LOC100813194 Beta-glucosidase in Glycine max [A0A0R0IIZ3]

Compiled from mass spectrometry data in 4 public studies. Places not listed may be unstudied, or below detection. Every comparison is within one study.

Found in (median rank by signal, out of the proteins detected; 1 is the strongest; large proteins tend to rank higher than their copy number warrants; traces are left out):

* alternative protein food — #240 of 4300 (1 study)
* radicle — #420 of 3100 (1 study)
* leaf — #4800 of 7200 (1 study)

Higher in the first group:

* flooding (2 days) vs non-flooded, in wild type — roots including hypocotyl of 4-day-old soybean seedlings, cultivar Enrei — 2.2× (n=3)

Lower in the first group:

* 50 mM CaCl2 vs water — radicles of germinating soybean seeds — 2.1× (n=3)